Intracellular metabolites of tamoxifen-treated mouse Pfa1 fibroblasts with versus without ferrostatin-1 at 48 hours

In Pfa1 mouse embryonic fibroblasts, tamoxifen activates Cre to delete the Gpx4 gene, which leads to ferroptotic death driven by lipid peroxidation. Ferrostatin-1 traps lipid radicals and prevents this death. Here, cells given tamoxifen plus ferrostatin-1 for 48 hours were compared with cells given tamoxifen alone.

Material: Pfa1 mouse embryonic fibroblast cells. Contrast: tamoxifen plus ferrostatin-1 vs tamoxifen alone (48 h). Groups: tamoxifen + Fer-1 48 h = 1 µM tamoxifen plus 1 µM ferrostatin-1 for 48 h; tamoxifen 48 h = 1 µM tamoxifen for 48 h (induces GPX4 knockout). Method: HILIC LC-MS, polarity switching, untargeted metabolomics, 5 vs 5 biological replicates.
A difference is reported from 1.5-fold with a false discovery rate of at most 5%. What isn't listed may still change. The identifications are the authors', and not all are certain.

Of 124 compounds compared, 1 was higher and 1 lower in “tamoxifen + Fer-1 48 h” than in “tamoxifen 48 h”.

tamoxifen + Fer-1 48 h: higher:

| Name | Factor | Same direction in |
| --- | --- | --- |
| GDP-fucose | 2.3x | 5/5 |

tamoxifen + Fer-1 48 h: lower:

| Metabolite | Factor | Same direction in |
| --- | --- | --- |
| Dihydroorotic acid | 2.5x | 5/5 |

Few metabolites differ. GDP-fucose is higher in the rescued cells, matching its fall in cells dying after GPX4 loss, and dihydroorotic acid, an intermediate of pyrimidine synthesis, is lower.